Deubiquitinases captured by the HA-Ub-PA activity-based probe in human BT549 breast cancer cell lysate

Lysate from the human triple-negative breast cancer cell line BT549 was incubated with HA-Ub-PA, an HA-tagged ubiquitin whose C-terminal propargylamide warhead forms a covalent bond with the active-site cysteine of catalytically active deubiquitinating enzymes (DUBs). Probe-bound proteins were pulled down with anti-HA beads and compared with pull-downs from lysate that received no probe. Proteins enriched this way mark DUBs with an active catalytic cysteine, including UCHL1, the target of the covalent inhibitors developed in this study.

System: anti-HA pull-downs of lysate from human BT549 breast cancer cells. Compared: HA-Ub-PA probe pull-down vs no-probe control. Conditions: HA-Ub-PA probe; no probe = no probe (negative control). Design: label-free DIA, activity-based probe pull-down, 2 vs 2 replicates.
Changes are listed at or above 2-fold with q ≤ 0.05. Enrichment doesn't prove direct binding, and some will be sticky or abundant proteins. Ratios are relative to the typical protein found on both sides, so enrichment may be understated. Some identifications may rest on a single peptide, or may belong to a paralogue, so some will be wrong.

Of 1371 proteins compared, 57 were enriched.

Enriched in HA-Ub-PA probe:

| gene name | protein | fold change | replicates agreeing |
| --- | --- | --- | --- |
| USP5 | Ubiquitin carboxyl-terminal hydrolase 5 | 230x | 2/2 |
| UCHL3 | Ubiquitin carboxyl-terminal hydrolase isozyme L3 | 210x | 2/2 |
| USP47 | Ubiquitin carboxyl-terminal hydrolase 47 | 180x | 2/2 |
| UCHL1 | Ubiquitin carboxyl-terminal hydrolase isozyme L1 | 140x | 2/2 |
| USP15 | Ubiquitin carboxyl-terminal hydrolase 15 | 140x | 2/2 |
| USP14 | Ubiquitin carboxyl-terminal hydrolase 14 | 100x | 2/2 |
| USP9X | Ubiquitin carboxyl-terminal hydrolase 9X | 84x | 2/2 |
| UCHL5 | Ubiquitin carboxyl-terminal hydrolase isozyme L5 | 77x | 2/2 |
| USP7 | Ubiquitin carboxyl-terminal hydrolase 7 | 42x | 2/2 |
| VCPIP1 | Deubiquitinating protein VCPIP1 | 29x | 2/2 |
| USP4 | Ubiquitin carboxyl-terminal hydrolase 4 | 21x | 2/2 |
| USP10 | Ubiquitin carboxyl-terminal hydrolase 10 | 18x | 2/2 |
| HNRNPR | Heterogeneous nuclear ribonucleoprotein R | 17x | 2/2 |
| USP24 | Ubiquitin carboxyl-terminal hydrolase 24 | 16x | 2/2 |
| OTUB1 | Ubiquitin thioesterase OTUB1 | 11x | 2/2 |
| USP32 | Ubiquitin carboxyl-terminal hydrolase 32 | 5.4x | 2/2 |
| TMED2 | Transmembrane emp24 domain-containing protein 2 | 4.2x | 2/2 |
| USP11 | Ubiquitin carboxyl-terminal hydrolase 11 | 3.7x | 2/2 |
| DYNLL1 | Dynein light chain 1, cytoplasmic | 3.3x | 2/2 |
| ITCH | E3 ubiquitin-protein ligase Itchy homolog | 3x | 2/2 |
| GNB1L | Guanine nucleotide-binding protein subunit beta-like protein 1 | 3x | 2/2 |
| TASOR2 | Protein TASOR 2 | 2.9x | 2/2 |
| FLII | Protein flightless-1 homolog | 2.8x | 2/2 |
| RPS27 | Small ribosomal subunit protein eS27 | 2.8x | 2/2 |
| RAB32 | Ras-related protein Rab-32 | 2.7x | 2/2 |
| RAB6A | Ras-related protein Rab-6A | 2.6x | 2/2 |
| ANLN | Anillin | 2.6x | 2/2 |
| UBE3C | Ubiquitin-protein ligase E3C | 2.4x | 2/2 |
| ZC3HAV1 | Zinc finger CCCH-type antiviral protein 1 | 2.4x | 2/2 |
| MAGT1 | Dolichyl-diphosphooligosaccharide--protein glycosyltransferase subunit MAGT1 | 2.3x | 2/2 |
| SERPINE2 | Glia-derived nexin | 2.2x | 2/2 |
| EIF3G | Eukaryotic translation initiation factor 3 subunit G | 2.2x | 2/2 |
| PSMG1 | Proteasome assembly chaperone 1 | 2.2x | 2/2 |
| SYNCRIP | Heterogeneous nuclear ribonucleoprotein Q | 2.1x | 2/2 |
| CPSF6 | Cleavage and polyadenylation specificity factor subunit 6 | 2.1x | 2/2 |
| PRPSAP2 | Phosphoribosyl pyrophosphate synthase-associated protein 2 | 2.1x | 2/2 |
| RHOG | Rho-related GTP-binding protein RhoG | 2.1x | 2/2 |
| THY1 | Thy-1 membrane glycoprotein | 2.1x | 2/2 |

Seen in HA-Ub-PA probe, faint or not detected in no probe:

| symbol | name | replicates detected |
| --- | --- | --- |
| OTUD6B | Deubiquitinase OTUD6B | 2/2 |
| USP8 | Ubiquitin carboxyl-terminal hydrolase 8 | 2/2 |
| CYLD | Ubiquitin carboxyl-terminal hydrolase CYLD | 2/2 |
| USP40 | Ubiquitin carboxyl-terminal hydrolase 40 | 2/2 |
| USP33 | Ubiquitin carboxyl-terminal hydrolase 33 | 2/2 |
| BAP1 | Ubiquitin carboxyl-terminal hydrolase BAP1 | 2/2 |
| USP37 | Ubiquitin carboxyl-terminal hydrolase 37 | 2/2 |
| USP12 | Ubiquitin carboxyl-terminal hydrolase 12 | 2/2 |
| USP36 | Ubiquitin carboxyl-terminal hydrolase 36 | 2/2 |
| USP48 | Ubiquitin carboxyl-terminal hydrolase 48 | 2/2 |
| USP35 | Ubiquitin carboxyl-terminal hydrolase 35 | 2/2 |
| YOD1 | Ubiquitin thioesterase OTU1 | 2/2 |
| USP22 | Ubiquitin carboxyl-terminal hydrolase 22 | 2/2 |
| ZRANB1 | Ubiquitin thioesterase ZRANB1 | 2/2 |
| DNAH10 | Dynein axonemal heavy chain 10 | 2/2 |
| ERI3 | ERI1 exoribonuclease 3 | 2/2 |
| USP30 | Ubiquitin carboxyl-terminal hydrolase 30 | 2/2 |
| HDAC1 | Histone deacetylase 1 | 2/2 |
| HECW2 | E3 ubiquitin-protein ligase HECW2 | 2/2 |

Nearly every strongly enriched protein is a cysteine-protease DUB, spanning the USP, UCH (UCHL1, UCHL3, UCHL5, BAP1) and OTU (OTUB1, OTUD6B, YOD1, VCPIP1) families, with many not detected at all without the probe. The few non-DUB rows with small enrichments, such as TMED2 or RAB32, are more likely background binders of the beads or probe than true targets.